**Arabidopsis thaliana DUF1279 domain-containing protein (At2g20940) [AT2G20940]**

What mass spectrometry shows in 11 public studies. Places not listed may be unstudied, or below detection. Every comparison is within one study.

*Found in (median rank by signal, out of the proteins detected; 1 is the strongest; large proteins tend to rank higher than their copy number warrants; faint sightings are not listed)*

cultured cells: no. 1300 of 4700 (2 studies, 490 to 2200)
whole plant: no. 3100 of 7500 (2 studies, 3000 to 3100)
seed: no. 3400 of 7800 (1 study)
root: no. 3700 of 5700 (2 studies, 3300 to 4200)

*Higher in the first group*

ciaf1-1 mutant vs wild type Col-0, in leaves of mature rosette of Arabidopsis thaliana: 1.3x (n=2)
nitrogen starvation vs control with nitrogen, in Arabidopsis thaliana Col-0 plants: 1.7x (n=4)
nitrogen starvation vs control with nitrogen, in atg8 nine-gene mutant, in Arabidopsis thaliana plants: 3.7x (n=4)

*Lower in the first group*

72 h white light vs 0 h (etiolated), in whole seedlings of Arabidopsis thaliana Col-0 grown 3 days in the dark: 2.5x (n=3)

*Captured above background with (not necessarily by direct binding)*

TurboID-ROP6 pull-down vs TurboID-YFP alone, both mock-treated, in streptavidin pull-downs from 7-day-old Arabidopsis thaliana seedlings expressing TurboID-Venus-ROP6 vs streptavidin pull-downs from 7-day-old Arabidopsis thaliana seedlings expressing TurboID-YFP: quantified only in ROP6 mock (n=3)